## NUDT21 Cleavage and polyadenylation specificity factor subunit 5 in Chlorocebus sabaeus [A0A0D9QYM3]

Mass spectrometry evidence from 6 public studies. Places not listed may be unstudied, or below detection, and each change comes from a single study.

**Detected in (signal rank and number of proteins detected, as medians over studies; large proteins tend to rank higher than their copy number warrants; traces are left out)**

COS-7 cells  rank 370 of 7900 (1 study)
Vero E6 cells (Chlorocebus sabaeus with Severe acute respiratory syndrome coronavirus 2)  rank 850 of 4300 (5 studies, 340 to 1200)
Vero E6 cells  rank 1300 of 5100 (2 studies, 1200 to 1400)